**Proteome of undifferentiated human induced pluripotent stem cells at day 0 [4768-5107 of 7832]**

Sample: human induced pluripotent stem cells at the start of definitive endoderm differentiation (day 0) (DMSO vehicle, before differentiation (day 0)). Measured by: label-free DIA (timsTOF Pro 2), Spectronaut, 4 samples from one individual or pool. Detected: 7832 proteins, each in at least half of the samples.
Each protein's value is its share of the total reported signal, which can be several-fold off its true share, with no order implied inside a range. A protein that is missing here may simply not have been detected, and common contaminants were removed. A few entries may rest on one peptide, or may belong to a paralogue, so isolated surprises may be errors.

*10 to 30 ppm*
Symbol,Description
ABHD17B,Alpha/beta hydrolase domain-containing protein 17B
ACAA1,"3-ketoacyl-CoA thiolase, peroxisomal"
ACTR5,Actin-related protein 5
AGO3,Protein argonaute-3
AKAP1,"A-kinase anchor protein 1, mitochondrial"
AKAP9,A-kinase anchor protein 9
ALAD,Delta-aminolevulinic acid dehydratase
ALKBH1,Nucleic acid dioxygenase ALKBH1
ANAPC16,Anaphase-promoting complex subunit 16
ANKLE2,Ankyrin repeat and LEM domain-containing protein 2
ANKRD40,Ankyrin repeat domain-containing protein 40
AP2S1,AP-2 complex subunit sigma
AP4S1,AP-4 complex subunit sigma-1
APPL2,DCC-interacting protein 13-beta
ARFGAP3,ADP-ribosylation factor GTPase-activating protein 3
ARHGAP12,Rho GTPase-activating protein 12
ARHGAP17,Rho GTPase-activating protein 17
ARHGAP4,Rho GTPase-activating protein 4
ARL4D,ADP-ribosylation factor-like protein 4D
ARPIN,Arpin
ARSA,Arylsulfatase A
ASF1B,Histone chaperone ASF1B
AVEN,Cell death regulator Aven
BANF1,Barrier-to-autointegration factor
BCL9,B-cell CLL/lymphoma 9 protein
BICRA,BRD4-interacting chromatin-remodeling complex-associated protein
BIN3,Bridging integrator 3
BNIP3L,BCL2/adenovirus E1B 19 kDa protein-interacting protein 3-like
BRAF,Serine/threonine-protein kinase B-raf
BRPF1,Peregrin
BTBD2,BTB/POZ domain-containing protein 2
C19orf53,Leydig cell tumor 10 kDa protein homolog
CAPN15,Calpain-15
CASP7,Caspase-7
CBR4,3-oxoacyl-[acyl-carrier-protein] reductase
CCDC71L,Coiled-coil domain-containing protein 71L
CCNK,Cyclin-K
CCNL2,Cyclin-L2
CD320,CD320 antigen
CD63,CD63 antigen
CDK12,Cyclin-dependent kinase 12
CDYL,Chromodomain Y-like protein
CENPF,Centromere protein F
CENPM,Centromere protein M
CEP76,Centrosomal protein of 76 kDa
CEP78,Centrosomal protein of 78 kDa
CEP97,Centrosomal protein of 97 kDa
CETN2,Centrin-2
CETN3,Centrin-3
CFAP36,Cilia- and flagella-associated protein 36
CHST14,Carbohydrate sulfotransferase 14
CLN5,Bis(monoacylglycero)phosphate synthase CLN5
CNNM3,Metal transporter CNNM3
CNOT6L,CCR4-NOT transcription complex subunit 6-like
COQ7,"NADPH-dependent 3-demethoxyubiquinone 3-hydroxylase, mitochondrial"
COQ8A,"Atypical kinase COQ8A, mitochondrial"
CPT1A,"Carnitine O-palmitoyltransferase 1, liver isoform"
CRELD2,Protein disulfide isomerase CRELD2
CRIPTO,Protein Cripto
CST3,Cystatin-C
CTIF,CBP80/20-dependent translation initiation factor
CUTC,Copper homeostasis protein cutC homolog
CUX1,Homeobox protein cut-like 1
DCAF11,DDB1- and CUL4-associated factor 11
DDA1,DET1- and DDB1-associated protein 1
DDX12P,Putative ATP-dependent DNA helicase DDX12
DDX51,ATP-dependent RNA helicase DDX51
DHX35,Probable ATP-dependent RNA helicase DHX35
DIP2C,Disco-interacting protein 2 homolog C
DIPK2A,Divergent protein kinase domain 2A
DIS3L2,DIS3-like exonuclease 2
DMXL1,DmX-like protein 1
DNAJB12,DnaJ homolog subfamily B member 12
DNAJB4,DnaJ homolog subfamily B member 4
DNAJC1,DnaJ homolog subfamily C member 1
DNAJC3,DnaJ homolog subfamily C member 3
DSN1,Kinetochore-associated protein DSN1 homolog
DTX3L,E3 ubiquitin-protein ligase DTX3L
DUS3L,tRNA-dihydrouridine(47) synthase [NAD(P)(+)]-like
DYNC1I1,Cytoplasmic dynein 1 intermediate chain 1
DYNLT1,Dynein light chain Tctex-type 1
ELMO1,Engulfment and cell motility protein 1
ELOVL4,Very long chain fatty acid elongase 4
EP300,Histone acetyltransferase p300
EPB41L3,Band 4.1-like protein 3
EPHX2,Bifunctional epoxide hydrolase 2
EPHX3,Epoxide hydrolase 3
ERAL1,"GTPase Era, mitochondrial"
ERI3,ERI1 exoribonuclease 3
ETV6,Transcription factor ETV6
EXTL3,Exostosin-like 3
FAM234A,Protein FAM234A
FAM83H,Protein FAM83H
FANCI,Fanconi anemia group I protein
FBXL6,F-box/LRR-repeat protein 6
FBXO11,F-box only protein 11
FEZ2,Fasciculation and elongation protein zeta-2
FKBP9,Peptidyl-prolyl cis-trans isomerase FKBP9
FNBP1,Formin-binding protein 1
FPGS,"Folylpolyglutamate synthase, mitochondrial"
FRAS1,Extracellular matrix organizing protein FRAS1
FSD1,Fibronectin type III and SPRY domain-containing protein 1
FUNDC2,FUN14 domain-containing protein 2
FUT8,"Alpha-(1,6)-fucosyltransferase"
GABPA,GA-binding protein alpha chain
GALNS,N-acetylgalactosamine-6-sulfatase
GAN,Gigaxonin
GATAD1,GATA zinc finger domain-containing protein 1
GBA1,Lysosomal acid glucosylceramidase
GBA2,Non-lysosomal glucosylceramidase
GCC2,GRIP and coiled-coil domain-containing protein 2
GEMIN8,Gem-associated protein 8
GGT2P,Inactive glutathione hydrolase 2
GLI2,Zinc finger protein GLI2
GOLGA3,Golgin subfamily A member 3
GOPC,Golgi-associated PDZ and coiled-coil motif-containing protein
GPALPP1,GPALPP motifs-containing protein 1
GPAT4,Glycerol-3-phosphate acyltransferase 4
GPN3,GPN-loop GTPase 3
GPX7,Glutathione peroxidase 7
GSTM1,Glutathione S-transferase Mu 1
GTF2H3,General transcription factor IIH subunit 3
GTPBP2,GTP-binding protein 2
HAGH,"Hydroxyacylglutathione hydrolase, mitochondrial"
HELZ,Probable helicase with zinc finger domain
HMG20A,High mobility group protein 20A
HOMER3,Homer protein homolog 3
HPSE,Heparanase
HSD17B11,Estradiol 17-beta-dehydrogenase 11
INS-IGF2/INS,"Insulin, isoform 2"
INTS2,Integrator complex subunit 2
ISCU,Iron-sulfur cluster assembly enzyme ISCU
JADE3,Protein Jade-3
JUND,Transcription factor JunD
KAT6B,Histone acetyltransferase KAT6B
KDM5A,Lysine-specific demethylase 5A
KDM8,Bifunctional peptidase and arginyl-hydroxylase JMJD5
KHDC4,KH homology domain-containing protein 4
KIF20B,Kinesin-like protein KIF20B
KLHL18,Kelch-like protein 18
KRI1,Protein KRI1 homolog
LACTB2,Endoribonuclease LACTB2
LCK,Tyrosine-protein kinase Lck
LGALSL,Galectin-related protein
LHPP,Phospholysine phosphohistidine inorganic pyrophosphate phosphatase
LIMS2,LIM and senescent cell antigen-like-containing domain protein 2
LIN7A,Protein lin-7 homolog A
LLPH,Protein LLP homolog
MACO1,Macoilin
MAP3K4,Mitogen-activated protein kinase kinase kinase 4
MAP4K2,Mitogen-activated protein kinase kinase kinase kinase 2
MAP7D1,MAP7 domain-containing protein 1
MAPK6,Mitogen-activated protein kinase 6
MAPKAPK5,MAP kinase-activated protein kinase 5
MARS2,"Methionine--tRNA ligase, mitochondrial"
MAZ,Myc-associated zinc finger protein
MBD3,Methyl-CpG-binding domain protein 3
MCF2L,Guanine nucleotide exchange factor DBS
MEAK7,MTOR-associated protein MEAK7
MED15,Mediator of RNA polymerase II transcription subunit 15
MEPCE,7SK snRNA methylphosphate capping enzyme
MESD,LRP chaperone MESD
METTL17,"Ribosome assembly protein METTL17, mitochondrial"
MEX3D,RNA-binding protein MEX3D
MGRN1,E3 ubiquitin-protein ligase MGRN1
MIA2,Melanoma inhibitory activity protein 2
MICB,MHC class I polypeptide-related sequence B
MLST8,Target of rapamycin complex subunit LST8
MRM1,"rRNA methyltransferase 1, mitochondrial"
MRPL21,Large ribosomal subunit protein bL21m
MRPL33,Large ribosomal subunit protein bL33m
MRPS25,Small ribosomal subunit protein mS25
MSL1,Male-specific lethal 1 homolog
MTM1,Myotubularin
MTR,Methionine synthase
MVB12B,Multivesicular body subunit 12B
MYO5C,Unconventional myosin-Vc
MYORG,Myogenesis-regulating glycosidase
NAPRT,Nicotinate phosphoribosyltransferase
NCOR2,Nuclear receptor corepressor 2
NDOR1,NADPH-dependent diflavin oxidoreductase 1
NDUFB8,"NADH dehydrogenase [ubiquinone] 1 beta subcomplex subunit 8, mitochondrial"
NEB,Nebulin
NEK4,Serine/threonine-protein kinase Nek4
NENF,Neudesin
NFS1,Cysteine desulfurase
NME6,Nucleoside diphosphate kinase 6
NOCT,Nocturnin
NOL8,Nucleolar protein 8
NPEPL1,Probable aminopeptidase NPEPL1
NSD2,Histone-lysine N-methyltransferase NSD2
NSUN4,5-cytosine rRNA methyltransferase NSUN4
NT5C2,Cytosolic purine 5'-nucleotidase
NT5DC3,5'-nucleotidase domain-containing protein 3
NUP42,Nucleoporin NUP42
NUP62,Nuclear pore glycoprotein p62
NXF1,Nuclear RNA export factor 1
OSGEPL1,"tRNA N6-adenosine threonylcarbamoyltransferase, mitochondrial"
OTUD7B,OTU domain-containing protein 7B
PALM,Paralemmin-1
PAM,Peptidyl-glycine alpha-amidating monooxygenase
PAPOLG,Poly(A) polymerase gamma
PARVA,Alpha-parvin
PASK,PAS domain-containing serine/threonine-protein kinase
PCGF2,Polycomb group RING finger protein 2
PCYT1A,Choline-phosphate cytidylyltransferase A
PEDS1,Plasmanylethanolamine desaturase 1
PFKFB2,"6-phosphofructo-2-kinase/fructose-2,6-bisphosphatase 2"
PHC1,Polyhomeotic-like protein 1
PHKB,Phosphorylase b kinase regulatory subunit beta
PHRF1,PHD and RING finger domain-containing protein 1
PI4K2A,Phosphatidylinositol 4-kinase type 2-alpha
PKMYT1,Membrane-associated tyrosine- and threonine-specific cdc2-inhibitory kinase
PLCXD1,PI-PLC X domain-containing protein 1
PMM1,Phosphomannomutase 1
PMS2,Mismatch repair endonuclease PMS2
PNPO,Pyridoxine-5'-phosphate oxidase
POFUT1,GDP-fucose protein O-fucosyltransferase 1
POGLUT2,Protein O-glucosyltransferase 2
POLB,DNA polymerase beta
POLR1H,DNA-directed RNA polymerase I subunit RPA12
PPIE,Peptidyl-prolyl cis-trans isomerase E
PPIL2,RING-type E3 ubiquitin-protein ligase PPIL2
PPP1R2,Protein phosphatase inhibitor 2
PPP4R3A,Serine/threonine-protein phosphatase 4 regulatory subunit 3A
PRCC,Proline-rich protein PRCC
PRKD3,Serine/threonine-protein kinase D3
PROM1,Prominin-1
PRORP,Mitochondrial ribonuclease P catalytic subunit
PRRC2B,Protein PRRC2B
PTGFRN,Prostaglandin F2 receptor negative regulator
PWWP2A,PWWP domain-containing protein 2A
PXYLP1,2-phosphoxylose phosphatase 1
PYCARD,Apoptosis-associated speck-like protein containing a CARD
RAB23,Ras-related protein Rab-23
RAB3D,Ras-related protein Rab-3D
RAB43,Ras-related protein Rab-43
RABEP1,Rab GTPase-binding effector protein 1
RABGEF1,Rab5 GDP/GTP exchange factor
RASA3,Ras GTPase-activating protein 3
RBBP8,DNA endonuclease RBBP8
RBM33,RNA-binding protein 33
RFX3,Transcription factor RFX3
RGP1,RAB6A-GEF complex partner protein 2
RGS10,Regulator of G-protein signaling 10
RIOK1,Serine/threonine-protein kinase RIO1
RIPK1,Receptor-interacting serine/threonine-protein kinase 1
RMND1,Required for meiotic nuclear division protein 1 homolog
RNASET2,Ribonuclease T2
ROR2,Tyrosine-protein kinase transmembrane receptor ROR2
RPF1,Ribosome production factor 1
RPS6KA3,Ribosomal protein S6 kinase alpha-3
RPTOR,Regulatory-associated protein of mTOR
RPUSD3,Mitochondrial mRNA pseudouridine synthase RPUSD3
RSRC1,Serine/Arginine-related protein 53
SATB2,DNA-binding protein SATB2
SERPING1,Plasma protease C1 inhibitor
SETD1A,Histone-lysine N-methyltransferase SETD1A
SFT2D3,Vesicle transport protein SFT2C
SHOC2,Leucine-rich repeat protein SHOC-2
SIL1,Nucleotide exchange factor SIL1
SKA2,Spindle and kinetochore-associated protein 2
SLAIN2,SLAIN motif-containing protein 2
SLC12A6,Solute carrier family 12 member 6
SLC19A1,Reduced folate transporter
SLC43A3,Equilibrative nucleobase transporter 1
SLC4A1AP,Kanadaptin
SLC4A2,Anion exchange protein 2
SLX9,Ribosome biogenesis protein SLX9 homolog
SMC5,Structural maintenance of chromosomes protein 5
SNCA,Alpha-synuclein
SNIP1,Smad nuclear-interacting protein 1
SOX15,Transcription factor SOX-15
SPAG7,Sperm-associated antigen 7
SPEG,Striated muscle preferentially expressed protein kinase
STAM2,Signal transducing adapter molecule 2
STAT5B,Signal transducer and activator of transcription 5B
STK25,Serine/threonine-protein kinase 25
STK38L,Serine/threonine-protein kinase 38-like
STK39,STE20/SPS1-related proline-alanine-rich protein kinase
STON2,Stonin-2
STX3,Syntaxin-3
STX6,Syntaxin-6
STX8,Syntaxin-8
SUGP1,SURP and G-patch domain-containing protein 1
SUGP2,SURP and G-patch domain-containing protein 2
SULT1C2,Sulfotransferase 1C2
SUV39H1,Histone-lysine N-methyltransferase SUV39H1
SUV39H2,Histone-lysine N-methyltransferase SUV39H2
SYVN1,E3 ubiquitin-protein ligase synoviolin
TAOK3,Serine/threonine-protein kinase TAO3
TCF3,Transcription factor E2-alpha
TERF2IP,Telomeric repeat-binding factor 2-interacting protein 1
TEX264,Testis-expressed protein 264
THAP12,52 kDa repressor of the inhibitor of the protein kinase
TIMM21,Mitochondrial import inner membrane translocase subunit Tim21
TLK2,Serine/threonine-protein kinase tousled-like 2
TMED1,Transmembrane emp24 domain-containing protein 1
TMEM161A,Transmembrane protein 161A
TMEM192,Transmembrane protein 192
TMEM259,Membralin
TMEM87A,Transmembrane protein 87A
TMEM9,Proton-transporting V-type ATPase complex assembly regulator TMEM9
TNRC6B,Trinucleotide repeat-containing gene 6B protein
TOMM7,Mitochondrial import receptor subunit TOM7 homolog
TOR1AIP2,Torsin-1A-interacting protein 2
TRAPPC13,Trafficking protein particle complex subunit 13
TRIM26,Tripartite motif-containing protein 26
TRIP10,Cdc42-interacting protein 4
TTC39C,Tetratricopeptide repeat protein 39C
TUSC2,Tumor suppressor candidate 2
TUSC3,Dolichyl-diphosphooligosaccharide--protein glycosyltransferase subunit TUSC3
UBAC1,Ubiquitin-associated domain-containing protein 1
UBE2L6,Ubiquitin/ISG15-conjugating enzyme E2 L6
UCK1,Uridine-cytidine kinase 1
UHRF2,E3 ubiquitin-protein ligase UHRF2
UPP1,Uridine phosphorylase 1
URM1,Ubiquitin-related modifier 1
VMA12,Vacuolar ATPase assembly protein VMA12
VMA22,Vacuolar ATPase assembly protein VMA22
VPS13C,Intermembrane lipid transfer protein VPS13C
VPS25,Vacuolar protein-sorting-associated protein 25
VPS35L,VPS35 endosomal protein-sorting factor-like
VPS36,Vacuolar protein-sorting-associated protein 36
VPS37B,Vacuolar protein sorting-associated protein 37B
WAC,WW domain-containing adapter protein with coiled-coil
WASH3P/WASH2P,Putative WAS protein family homolog 3
WDFY3,WD repeat and FYVE domain-containing protein 3
WDR26,WD repeat-containing protein 26
WDR83,WD repeat domain-containing protein 83
WDR89,WD repeat-containing protein 89
WFS1,Wolframin
WWP2,NEDD4-like E3 ubiquitin-protein ligase WWP2
YBEY,Endoribonuclease YbeY
ZBTB33,Transcriptional regulator Kaiso
ZC3H7A,Zinc finger CCCH domain-containing protein 7A
ZDHHC18,Palmitoyltransferase ZDHHC18
ZDHHC20,Palmitoyltransferase ZDHHC20
ZHX2,Zinc fingers and homeoboxes protein 2
ZNF217,Zinc finger protein 217